Putative mechanosensitive ion channel (MMP1486) in Methanococcus maripaludis

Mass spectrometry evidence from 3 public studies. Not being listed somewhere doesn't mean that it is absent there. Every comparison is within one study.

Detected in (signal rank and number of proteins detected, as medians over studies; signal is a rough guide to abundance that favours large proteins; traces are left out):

cultured cells; no. 480 of 730 (3 studies, 460 to 600)
cultured cells (Methanococcus maripaludis with Desulfovibrio vulgaris); no. 1100 of 3000 (1 study)

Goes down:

syntrophic coculture of Methanococcus maripaludis and Desulfovibrio vulgaris; HR2 coculture sample 300 vs ancestral coculture: 2.3× (n=5)